# ALDH5A1 (Succinate-semialdehyde dehydrogenase), Gallus gallus [A0A1D5PFY7]

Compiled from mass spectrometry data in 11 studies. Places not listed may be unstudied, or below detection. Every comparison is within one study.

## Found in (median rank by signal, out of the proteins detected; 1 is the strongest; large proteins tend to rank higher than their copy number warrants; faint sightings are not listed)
liver | #270 of 3300 (2 studies, 170 to 380)
brain | #710 of 6300 (1 study)
breast muscle | #600 of 1300 (1 study)
bursa of Fabricius (Gallus gallus with Reticuloendotheliosis virus) | #1300 of 5600 (1 study)
chondrogenic micromass culture | #1300 of 5900 (1 study)
midbrain | #1600 of 5800 (1 study)
DT40 cells | #1800 of 5100 (2 studies, 1300 to 2300)
embryonic fibroblasts | #1500 of 2300 (1 study)

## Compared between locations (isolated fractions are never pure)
Gallus gallus embryo cells | migrasomes (trypsin) vs cell body | 2.3-fold higher (n=2)